Chlorocebus sabaeus NIBAN1 Niban apoptosis regulator 1

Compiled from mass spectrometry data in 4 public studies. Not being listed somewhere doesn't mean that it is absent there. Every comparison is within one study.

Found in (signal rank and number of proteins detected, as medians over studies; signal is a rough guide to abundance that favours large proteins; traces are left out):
Vero E6 cells | #650 of 5100 (2 studies, 520 to 790)
Vero E6 cells (Chlorocebus sabaeus with Severe acute respiratory syndrome coronavirus 2) | #820 of 4400 (3 studies, 520 to 1400)
COS-7 cells | #5000 of 7900 (1 study)